== ZEAMMB73_Zm00001d049099 – Protein disulfide-isomerase, Zea mays [A0A1D6PSC4] ==

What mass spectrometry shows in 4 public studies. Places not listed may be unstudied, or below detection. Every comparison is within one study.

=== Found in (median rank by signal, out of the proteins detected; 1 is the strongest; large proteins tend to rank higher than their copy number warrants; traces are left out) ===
  leaf	#220 of 1700 (1 study)
  root (Zea mays with Herbaspirillum seropedicae)	#240 of 1000 (1 study)
  embryo	#650 of 1700 (1 study)
  callus	#600 of 1400 (1 study)
  leaf (Zea mays with Bipolaris maydis)	#460 of 680 (1 study)

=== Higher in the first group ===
  mature embryo vs immature embryo — mature zygotic embryos of maize Tuxpeño VS-535 vs immature zygotic embryos of maize Tuxpeño VS-535 — 2.2× (n=3)